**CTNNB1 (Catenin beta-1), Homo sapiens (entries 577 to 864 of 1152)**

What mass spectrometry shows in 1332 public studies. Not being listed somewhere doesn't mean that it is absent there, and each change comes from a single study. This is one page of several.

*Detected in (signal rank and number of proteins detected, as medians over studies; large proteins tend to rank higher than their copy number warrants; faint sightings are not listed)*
- left atrial appendage | rank 910 of 2200 (1 study)
- Huh7 cells (Homo sapiens with Zika virus) | rank 830 of 1800 (1 study)
- infrarenal aorta | rank 950 of 2300 (1 study)
- nasal secretions | rank 730 of 1400 (1 study)
- dermal microvascular endothelial cells | rank 1600 of 6700 (2 studies, 340 to 2900)
- metastatic tumor | rank 890 of 2100 (1 study)
- glomerulus | rank 840 of 1800 (4 studies, 570 to 1300)
- skeletal muscle organoids | rank 600 of 920 (1 study)
- tumor pericytes | rank 1500 of 5600 (1 study)
- fibroblasts (Homo sapiens with human cytomegalovirus) | rank 1600 of 6600 (1 study)
- HEK293T cells | rank 1500 of 5400 (43 studies, middle half 1000 to 2000)
- MCF7-TR cells | rank 1100 of 3100 (1 study)
- NCI-H23 cells | rank 1600 of 6100 (2 studies, 1400 to 1700)
- HFF cells infected with parasites (Toxoplasma gondii with Homo sapiens) | rank 1300 of 4000 (1 study)
- cultured cancer cells | rank 1800 of 8300 (1 study)
- MCF7 and T47D cells | rank 1700 of 7400 (1 study)
- right atrial appendage | rank 1300 of 3900 (1 study)
- stratum corneum | rank 1200 of 3500 (1 study)
- QBI-293 cells | rank 1700 of 7000 (1 study)
- uterine fluid | rank 1000 of 2400 (1 study)
- cerebellar cortex | rank 700 of 1100 (2 studies, 540 to 850)
- double-positive cells | rank 1600 of 5800 (1 study)
- H1944 cells | rank 1100 of 2700 (1 study)
- teratoma | rank 1200 of 3400 (1 study)
- dermis | rank 1000 of 2500 (2 studies, 740 to 1400)
- A673 cells | rank 1600 of 5900 (2 studies, 500 to 2700)
- MFM223 and MDA-MB-231 cells | rank 1700 of 6900 (1 study)
- myospheres | rank 1000 of 2500 (1 study)
- upper respiratory tract swabs (Homo sapiens with Severe acute respiratory syndrome coronavirus 2) | rank 730 of 1200 (1 study)
- LUHMES cells | rank 1500 of 4700 (2 studies, 1200 to 1700)
- epiretinal membrane | rank 720 of 1200 (1 study)
- sputum | rank 940 of 1900 (2 studies, 910 to 970)
- intracellular in epithelial cells (Pseudomonas aeruginosa with Homo sapiens) | rank 1400 of 4200 (1 study)
- HCT-15 cells | rank 1600 of 5900 (2 studies, 730 to 2600)
- JHOC-5 cells | rank 1800 of 6900 (2 studies, 1500 to 2100)
- MelJuSo cells | rank 1500 of 5000 (2 studies, 750 to 2300)
- differentiated SH-SY5Y cells | rank 790 of 1300 (1 study)
- placenta | rank 870 of 1600 (3 studies, 790 to 1300)
- tumor interstitial fluid | rank 1000 of 2200 (1 study)
- BJ fibroblasts | rank 1100 of 2500 (1 study)
- endometrial stromal cells | rank 790 of 1300 (1 study)
- iPSC-derived macrophages | rank 2100 of 9100 (1 study)
- metastatic pancreatic ductal adenocarcinoma tumor | rank 1900 of 7000 (1 study)
- colon submucosa/wall | rank 1200 of 3000 (1 study)
- H460 cells | rank 1200 of 3000 (1 study)
- SKOV3-IP1 cells | rank 1800 of 6300 (1 study)
- gastric tumor stroma | rank 890 of 1500 (1 study)
- BE(2)-C cells | rank 1700 of 5400 (2 studies, 1500 to 1800)
- embryo | rank 780 of 1200 (1 study)
- cytotrophoblast progenitor cells | rank 1200 of 2900 (1 study)
- NCI-H1975 cells | rank 1700 of 5500 (2 studies, 350 to 3000)
- DKFZ-BT40 cells | rank 1700 of 5600 (1 study)
- cultured adipocytes | rank 1800 of 6000 (1 study)
- saliva | rank 800 of 1200 (1 study)
- SK-MEL-239 cells | rank 1600 of 4700 (1 study)
- T-REx-293 cells | rank 2000 of 7100 (2 studies, 860 to 3100)
- blastocyst | rank 1800 of 5800 (1 study)
- dorsolateral prefrontal cortex | rank 1200 of 2800 (1 study)
- AC16 cells | rank 1900 of 6500 (2 studies, 1500 to 2200)
- NLF cells | rank 1400 of 3600 (1 study)
- neurons | rank 1800 of 5800 (1 study)
- HEK293 cells | rank 1800 of 5700 (44 studies, middle half 1400 to 2400)
- subcutaneous adipose tissue | rank 1300 of 3100 (4 studies, 850 to 2400)
- BEAS-2B cells | rank 1200 of 2500 (3 studies, 670 to 1500)
- thrombus | rank 1200 of 2300 (1 study)
- iPSC-derived microglia | rank 1900 of 6500 (1 study)
- MDA-MB-231 cells | rank 1700 of 4900 (31 studies, middle half 1200 to 2200)
- NCI-H660 cells | rank 2400 of 9500 (1 study)
- HEK293 Flp-In cells | rank 2200 of 8400 (1 study)
- muscle-tendon tissue | rank 1300 of 3000 (1 study)
- AsPC-1 cells | rank 1600 of 4000 (3 studies, 1000 to 2900)
- Caki-1 cells | rank 1300 of 2800 (2 studies, 620 to 2000)
- hematopoietic stem cells | rank 1500 of 3500 (1 study)
- tonsil | rank 1800 of 5000 (1 study)
- BT12 cells | rank 1200 of 2400 (1 study)
- SNU-387 cells | rank 2000 of 6300 (2 studies, 1600 to 2400)
- temporal artery | rank 1600 of 4200 (1 study)
- pelvis bone marrow | rank 1900 of 5500 (1 study)
- epithelial cells | rank 1400 of 2900 (1 study)
- RERF-LC-KJ cells | rank 1500 of 3300 (1 study)
- Huh7 xenograft tumor (Homo sapiens with Mus musculus) | rank 1700 of 4400 (1 study)
- HFFF2 cells (Homo sapiens with Human betaherpesvirus 5) | rank 2100 of 6800 (1 study)
- aortic valve | rank 1600 of 3800 (1 study)
- carotid atherosclerotic plaque | rank 1400 of 3000 (2 studies, 1100 to 1800)
- pancreatic stroma | rank 1200 of 2000 (1 study)
- SK-N-BE(2)-C cells | rank 1800 of 4700 (1 study)
- BT40 cells | rank 1800 of 4600 (1 study)
- aortic smooth muscle cells | rank 2000 of 5300 (1 study)
- SK-BR-3 cells | rank 2100 of 5600 (1 study)
- ovarian clear cell carcinoma cells | rank 2200 of 6100 (1 study)
- HT-1080 cells | rank 2000 of 5000 (5 studies, 890 to 2100)
- SF188 cells | rank 1500 of 2800 (1 study)
- mammary epithelial and breast cancer cell lines | rank 1800 of 4300 (1 study)
- seminal vesicle | rank 1200 of 1800 (1 study)
- carotid artery | rank 1300 of 2200 (1 study)
- A549 cells (Homo sapiens with Severe acute respiratory syndrome coronavirus 2) | rank 1800 of 4100 (4 studies, 1300 to 1900)
- anus | rank 1400 of 2600 (1 study)
- gingival crevicular fluid (Homo sapiens with microbial community) | rank 1400 of 2500 (1 study)
- THP-1 macrophages (Homo sapiens with Vaccinia virus) | rank 2400 of 7200 (1 study)
- 2-cell embryo | rank 2200 of 6100 (1 study)
- HK-2 cells (Homo sapiens with Severe acute respiratory syndrome coronavirus 2) | rank 1900 of 4300 (1 study)
- LM3 cells | rank 2100 of 5300 (1 study)
- Huh-7 Lunet cells | rank 1500 of 2700 (1 study)
- PSN1 cells | rank 2800 of 8900 (1 study)
- UM-UC-3 cells | rank 1900 of 4100 (2 studies, 1300 to 2500)
- NB1 cells | rank 2700 of 8300 (2 studies, 2400 to 3000)
- A375R cells | rank 2200 of 5600 (1 study)
- skull | rank 2000 of 4200 (2 studies, 860 to 3000)
- ES-2 cells | rank 2100 of 4800 (1 study)
- NUGC-4 cells | rank 1500 of 2300 (1 study)
- 143B cells | rank 2000 of 4500 (1 study)
- Caki-2 cells | rank 1700 of 3300 (1 study)
- femoral artery | rank 1800 of 3600 (1 study)
- T-ALL cells | rank 2700 of 7500 (1 study)
- RD cells (Homo sapiens with Enterovirus A71) | rank 1600 of 2600 (1 study)
- OE33 cells | rank 2100 of 4600 (2 studies, 2000 to 2300)
- Flp-In 293 cells | rank 2800 of 7700 (1 study)
- vertebra bone marrow | rank 2400 of 5400 (1 study)
- OE19 cells | rank 1800 of 3200 (1 study)
- NCI-H2030 cells | rank 2400 of 5600 (2 studies, 1200 to 3700)
- cervical squamous cell carcinoma cells | rank 2600 of 6300 (1 study)
- intermediate monocytes | rank 2100 of 4100 (1 study)
- RKO cells | rank 2500 of 5600 (2 studies, 910 to 4000)
- occipital artery | rank 2100 of 4200 (1 study)
- THP-1 macrophages | rank 2700 of 6300 (2 studies, 1900 to 3400)
- OMM2.5 cells | rank 2000 of 3400 (1 study)
- 451Lu cells | rank 2200 of 4000 (1 study)
- RMG-1 cells | rank 1700 of 2500 (1 study)
- neuroblastoma cells | rank 2100 of 3800 (1 study)
- brown adipocytes | rank 2000 of 3100 (1 study)
- germinal vesicle oocytes | rank 2800 of 6000 (1 study)
- UT-7 cells | rank 2800 of 5900 (1 study)
- Panc-1 cells | rank 3100 of 7200 (4 studies, 2100 to 5800)
- skeletal muscle | rank 2300 of 3900 (4 studies, 1200 to 2900)
- SET-2 cells | rank 2900 of 5900 (1 study)
- pancreatic cancer cells | rank 3300 of 7000 (2 studies, 3100 to 3500)
- H1299 cells | rank 3300 of 5900 (2 studies, 2300 to 4300)
- pelvis | rank 3200 of 5400 (1 study)
- A2780 cells | rank 3800 of 7600 (2 studies, 3200 to 4300)
- MEG-01 cells | rank 3700 of 7300 (2 studies)
- MIA PaCa-2 cells | rank 3800 of 7800 (2 studies, 3300 to 4400)
- monocyte-derived macrophages | rank 2900 of 4300 (1 study)
- KMS-34 cells | rank 3100 of 4700 (1 study)
- SK-MEL-2 cells | rank 4100 of 8000 (1 study)
- LP-1 cells | rank 4200 of 8100 (1 study)
- Jurkat cells | rank 4000 of 7000 (6 studies, 420 to 5500)
- THP-1 cells | rank 3800 of 6200 (3 studies, 3700 to 4000)
- Burkitt lymphoma tumor | rank 3400 of 4900 (1 study)
- microglia | rank 4300 of 7200 (1 study)
- OPM-2 cells | rank 4600 of 8100 (1 study)
- SKM-1 cells | rank 4000 of 6000 (1 study)
- articular chondrocytes | rank 4400 of 7200 (1 study)
- JJN-3 cells | rank 5100 of 8400 (1 study)
- NCI-H929 cells | rank 5100 of 8500 (1 study)
- SEM cells | rank 5100 of 8100 (1 study)
- OCI-Ly1 cells | rank 5200 of 7900 (1 study)
- KBM-7 cells | rank 5100 of 7500 (1 study)
- MM.1S cells | rank 5600 of 8300 (1 study)

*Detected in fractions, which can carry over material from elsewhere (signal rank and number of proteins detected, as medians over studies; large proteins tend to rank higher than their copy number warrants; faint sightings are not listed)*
- 16HBE14o- cells, microvesicles (Homo sapiens with Mycobacteroides abscessus) | rank 1 of 4500 (1 study)
- 16HBE14o- cells, microvesicles | rank 2 of 3800 (1 study)
- Ewing sarcoma xenograft tumors, plasma membrane (Homo sapiens with Mus musculus) | rank 34 of 1800 (1 study)
- SH-SY5Y cells, cell surface | rank 39 of 2300 (1 study)
- ARPE-19 cells, early endosomes | rank 47 of 2600 (1 study)
- iPSC-derived astrocytes, extracellular vesicles | rank 63 of 3600 (1 study)
- metastatic melanoma tissue, extracellular vesicles | rank 90 of 6000 (1 study)
- SH-SY5Y cells, plasma membrane | rank 83 of 4600 (1 study)
- NB-EBC1 cells, plasma membrane | rank 90 of 5000 (1 study)
- A549 cells, early endosomes (Homo sapiens with Influenza A virus) | rank 110 of 7400 (1 study)
- cerebral cortex, microvessels | rank 110 of 6100 (1 study)
- OVCAR-8 cells, cell surface | rank 55 of 1300 (1 study)
- iPSC-derived astrocytes, extracellular vesicles (Homo sapiens with JC polyomavirus) | rank 95 of 3600 (1 study)
- IMR-5 cells, plasma membrane | rank 110 of 4500 (1 study)
- Kelly cells, plasma membrane | rank 95 of 3400 (1 study)
- lens, urea-insoluble fraction | rank 37 of 400 (1 study)
- fetal cortex cerebroids, insoluble extracellular matrix fraction | rank 94 of 2500 (1 study)
- glioblastoma cells, mitochondria-associated membranes | rank 180 of 7500 (1 study)
- neuroblastoma xenograft, plasma membrane | rank 140 of 4300 (1 study)
- retinal pigment epithelium, mitochondria-enriched fraction | rank 140 of 4100 (1 study)
- A549 cells, late endosomes (Homo sapiens with Influenza A virus) | rank 190 of 7200 (1 study)
- spinal cord, synaptoneurosomes | rank 160 of 5500 (1 study)
- COLO 205 cells, extracellular vesicles | rank 110 of 2100 (1 study)
- HCT116 cells, extracellular vesicles | rank 110 of 1800 (1 study)
- angular gyrus, Sarkosyl-soluble fraction | rank 160 of 4000 (1 study)
- SW480 cells, extracellular vesicles | rank 110 of 1600 (2 studies, 73 to 140)
- pancreatic cancer cell lines, cell surface | rank 160 of 3600 (1 study)
- LNCaP cells, extracellular vesicles | rank 170 of 3800 (1 study)
- trophectoderm stem cells, extracellular vesicles | rank 130 of 2300 (1 study)
- ARPE-19 cells, late endosomes | rank 140 of 2400 (1 study)
- NLF cells, plasma membrane | rank 190 of 4300 (1 study)
- LAPC-4 cells, extracellular vesicles | rank 220 of 5600 (1 study)
- PC-3 cells, extracellular vesicles | rank 99 of 1000 (3 studies, 44 to 150)
- HepG2 cells, mitochondria | rank 130 of 1700 (1 study)
- SK-N-BE(2)-C cells, plasma membrane | rank 220 of 4900 (1 study)
- NBL-S cells, plasma membrane | rank 220 of 4800 (1 study)
- SH-SY5Y cells, mitochondria | rank 180 of 3000 (1 study)
- BxPC-3 cells, extracellular vesicles (Homo sapiens with Rattus norvegicus) | rank 100 of 960 (1 study)
- iPSC-derived motor neurons, synaptosomes | rank 200 of 3300 (1 study)
- liver, mitochondria | rank 77 of 480 (1 study)
- NCI-H358 cells in decellularized lung scaffold, extracellular matrix extract (Homo sapiens with Rattus norvegicus) | rank 190 of 3000 (1 study)
- glioma cells, extracellular vesicles | rank 110 of 980 (1 study)
- myoblasts, membranes | rank 200 of 3000 (1 study)
- TOM-1 cells, cell surface | rank 180 of 2300 (1 study)
- LoVo cells, extracellular vesicles | rank 180 of 2000 (1 study)
- HT-29 cells, extracellular vesicles | rank 210 of 2300 (1 study)
- NCI-H358 tumoroids, extracellular matrix extract | rank 220 of 2500 (1 study)
- HCT116 cells, membranes | rank 240 of 3100 (2 studies, 48 to 440)
- RS4;11 cells, cell surface | rank 230 of 2600 (1 study)
- coronary artery endothelial cells, nucleus | rank 150 of 1200 (1 study)
- placental mesenchymal stromal cells, extracellular vesicles | rank 130 of 880 (1 study)
- Caco-2 cells, membranes | rank 230 of 2600 (1 study)
- fibroblasts, organelles (Homo sapiens with Murine respirovirus) | rank 370 of 6700 (1 study)
- BxPC-3 cells, extracellular vesicles | rank 120 of 650 (1 study)
- H1299 cells, extracellular vesicles | rank 120 of 640 (1 study)
- PANC-1 cells, extracellular vesicles | rank 240 of 2500 (1 study)
- Caco-2 cells, extracellular vesicles | rank 200 of 1700 (1 study)
- HCT116 cells, mitochondria | rank 250 of 2700 (1 study)
- fibroblasts, organelles | rank 400 of 6700 (1 study)
- naive pluripotent stem cells, chromatin | rank 360 of 5600 (1 study)
- cerebral cortex, synaptoneurosomes | rank 360 of 5400 (1 study)
- 786-O cells, extracellular vesicles | rank 130 of 690 (1 study)
- skin, amyloid fibril extract | rank 220 of 1900 (1 study)
- skin, soluble ECM extract | rank 140 of 700 (1 study)
- liver, low-speed pellet | rank 310 of 3600 (1 study)
- PNT2 cells, membranes | rank 280 of 3000 (1 study)
- PC-3 cells, membranes | rank 360 of 4600 (1 study)
- kidney organoids, cellular fraction | rank 340 of 4100 (1 study)
- fetal cortex cerebroids, cellular CHAPS-soluble fraction | rank 280 of 2700 (1 study)
- cerebral cortex, insoluble fraction | rank 190 of 1200 (1 study)
- MDA-MB-231 cells, extracellular vesicles | rank 220 of 1600 (2 studies, 180 to 260)
- kidney organoids, cell surface | rank 100 of 350 (1 study)
- HIPEC cells, extracellular vesicles | rank 260 of 2200 (1 study)
- MCF10A cells, extracellular vesicles | rank 220 of 1500 (2 studies, 190 to 250)
- MRC-5 cells, membranes | rank 310 of 2800 (1 study)
- EBV B lymphoblastoid cells, cell surface | rank 300 of 2700 (1 study)
- HUVEC, culture medium | rank 330 of 3100 (1 study)
- ARPE-19 cells, extracellular vesicles | rank 250 of 1700 (1 study)
- RL95-2 cells, extracellular vesicles | rank 230 of 1400 (1 study)
- AGS cells, extracellular vesicles | rank 230 of 1400 (1 study)
- prefrontal cortex, extracellular vesicles | rank 180 of 820 (1 study)
- ascites, extracellular vesicles | rank 340 of 2900 (1 study)
- rhabdomyosarcoma cells, membranes | rank 430 of 4500 (1 study)
- cardiac progenitor cells, extracellular vesicles | rank 210 of 1100 (1 study)
- caudate nucleus, extracellular vesicles | rank 190 of 840 (1 study)
- fibroblasts, nucleus (Homo sapiens with Murine respirovirus) | rank 540 of 6600 (1 study)
- angular gyrus, sarkosyl-insoluble fraction | rank 580 of 7500 (1 study)
- placenta, extracellular matrix | rank 220 of 1100 (1 study)
- fibroblasts, nucleus | rank 570 of 6600 (1 study)
- HCT116 cells, nucleus | rank 420 of 3500 (3 studies, 130 to 730)
- MIHA cells, extracellular vesicles | rank 300 of 1800 (1 study)
- AGS cells, extracellular vesicles (Homo sapiens with Helicobacter pylori) | rank 290 of 1600 (1 study)
- 16HBE14o- cells, extracellular vesicles | rank 250 of 1200 (1 study)
- U2OS cells, mitochondrial membranes | rank 440 of 3600 (1 study)
- Huh7 cells, nucleus | rank 480 of 4200 (1 study)
- Huh7 cells, cytoplasm | rank 550 of 5700 (1 study)
- HIPEC cells, extracellular vesicles (Homo sapiens with Human betaherpesvirus 5) | rank 350 of 2300 (1 study)
- brain microvessels, microvessels | rank 300 of 1600 (1 study)
- WI-26 fibroblasts, culture medium | rank 330 of 2000 (1 study)
- iPSC-derived astrocytes, culture medium | rank 430 of 3100 (1 study)
- Kelly cells, culture medium | rank 200 of 690 (1 study)
- nasal epithelial cells, mucus | rank 480 of 4000 (1 study)
- colorectal cancer organoids, culture medium | rank 470 of 3700 (1 study)
- kidney organoids, extracellular matrix | rank 480 of 3500 (1 study)
- HUVEC, extracellular matrix deposit | rank 340 of 1700 (1 study)
- retina, RIPA buffer extract | rank 550 of 4600 (1 study)
- bronchial epithelial cells, mucus | rank 520 of 4000 (1 study)
- BxPC-3 cells, culture medium | rank 420 of 2600 (1 study)
- HEK293 cells, mitochondria | rank 470 of 3100 (4 studies, 320 to 950)
- SEM cells, cell surface | rank 410 of 2400 (1 study)
- glomerulus, cellular fraction | rank 400 of 2300 (1 study)
- N/TERT keratinocytes, cell surface | rank 460 of 2800 (1 study)
- kidney tubulointerstitium, cellular fraction | rank 380 of 2000 (1 study)
- U2OS cells, microtubule-enriched residue | rank 460 of 2800 (1 study)
- SUP-B15 cells, cell surface | rank 420 of 2300 (1 study)
- HBEC34-KT cells, culture medium | rank 620 of 5000 (1 study)
- HCT116 cells, cytoplasm | rank 480 of 3000 (2 studies, 320 to 650)
- cerebral organoids, extracellular vesicles | rank 320 of 1300 (1 study)
- brain, extracellular matrix | rank 310 of 1200 (1 study)
- cancer-associated fibroblasts, culture medium | rank 570 of 4100 (1 study)
- frontal cortex, sarkosyl-insoluble fraction | rank 410 of 2100 (1 study)
- fibroblasts, mitochondria | rank 440 of 2300 (1 study)
- HNSCC cell lines, culture medium | rank 500 of 3000 (1 study)
- HEK293T cells, extracellular vesicles | rank 430 of 2100 (3 studies, 180 to 440)
- NCCIT cells, membranes | rank 550 of 3400 (1 study)
- KM12L4a cells, culture medium | rank 500 of 2700 (1 study)
- fetal cortex cerebroids, soluble ECM fraction | rank 510 of 2800 (1 study)
- SK-N-AS cells, plasma membrane | rank 650 of 4400 (1 study)
- Jurkat cells, extracellular vesicles | rank 630 of 4100 (2 studies, 300 to 960)
- MDA-MB-468 cells, culture medium | rank 490 of 2400 (1 study)